## secE (Protein translocase subunit SecE) in Acinetobacter baumannii [A0A059ZGU8]

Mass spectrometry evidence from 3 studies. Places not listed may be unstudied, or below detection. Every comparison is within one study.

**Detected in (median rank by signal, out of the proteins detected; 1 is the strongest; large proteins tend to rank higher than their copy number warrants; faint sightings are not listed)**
- cultured cells [rank 1200 of 2000 (2 studies, 920 to 1500)]

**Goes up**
- Acinetobacter baumannii ATCC 19606 cells | xanthocillin X vs DMSO | 1.6× (n=4)

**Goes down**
- whole-cell lysates of Acinetobacter baumannii AB5075 grown in LB | surA skp degP triple knockout vs wild type | quantified only in wild type (n=3)

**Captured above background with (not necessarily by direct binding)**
- Acinetobacter baumannii ATCC 17978 cultures, streptavidin pull-downs after photoaffinity labelling | 1x MIC photoaffinity probe with UV vs the same probe without UV | quantified only in 1x probe (n=4)